== Proteins crosslinked to 18S rRNA in human HCT116 cells, released by targeted RNase H digestion (TREX) ==

Human HCT116 colorectal cancer cells were UV-C irradiated so that proteins bound directly to RNA become covalently attached to it. RNA–protein adducts were then isolated from the TRIZOL interface and annealed to tiling antisense DNA oligonucleotides covering the 18S rRNA region. RNase H cuts RNA only where it is paired with DNA, so it frees proteins bound to that region, which are recovered in a second organic extraction. Control samples went through the same steps without RNase H.

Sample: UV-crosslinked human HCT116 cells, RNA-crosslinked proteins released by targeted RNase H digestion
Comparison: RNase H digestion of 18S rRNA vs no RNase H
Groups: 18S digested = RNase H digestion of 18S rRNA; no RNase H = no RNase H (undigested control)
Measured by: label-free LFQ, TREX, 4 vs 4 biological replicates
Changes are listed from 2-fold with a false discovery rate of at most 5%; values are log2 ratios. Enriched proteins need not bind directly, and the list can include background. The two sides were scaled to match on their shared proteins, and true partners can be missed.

Of 1384 proteins tested, 23 were enriched.

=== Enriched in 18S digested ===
gene	protein	log2 fold change
RPS2	Small ribosomal subunit protein uS5	+4.8
RPS19	Small ribosomal subunit protein eS19	+4.1
EIF3J	Eukaryotic translation initiation factor 3 subunit J	+3.4
BYSL	Bystin	+2.8
EIF2D	Eukaryotic translation initiation factor 2D	+2.8
RPS11	Small ribosomal subunit protein uS17	+2.5
RPS5	Small ribosomal subunit protein uS7	+2.5
EDF1	Endothelial differentiation-related factor 1	+2.4
SERBP1	SERPINE1 mRNA-binding protein 1	+2.4
RBM19	Probable RNA-binding protein 19	+2.4
RPL24	Large ribosomal subunit protein eL24	+2.4
RPS18	Small ribosomal subunit protein uS13	+2.1
NOLC1	Nucleolar and coiled-body phosphoprotein 1	+1.6
RPS7	Small ribosomal subunit protein eS7	+1.5
TSR1	Pre-rRNA-processing protein TSR1 homolog	+1.4
SRSF5	Serine/arginine-rich splicing factor 5	+1.4
RPS26/RPS26P11	Small ribosomal subunit protein eS26	+1.3
RRP12	RRP12-like protein	+1.2
EIF3G	Eukaryotic translation initiation factor 3 subunit G	+1.2
LRRC47	Leucine-rich repeat-containing protein 47	+1.2
RPS3A	Small ribosomal subunit protein eS1	+1.0
RPSA2/RPSA	Small ribosomal subunit protein uS2B	+1.0

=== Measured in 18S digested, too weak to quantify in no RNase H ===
gene	protein name	replicates detected
HABP4	Intracellular hyaluronan-binding protein 4	4/4

Small ribosomal subunit proteins are prominent among the enriched proteins, led by RPS2 and RPS19, with RPS11, RPS5, RPS18 and others further down. Factors that assemble or process the small subunit, such as bystin (BYSL), TSR1 and RRP12, are also released, along with translation initiation factors EIF3J and EIF2D. The large-subunit protein RPL24 is also among them, which fits its position on the mature ribosome close to 18S rRNA.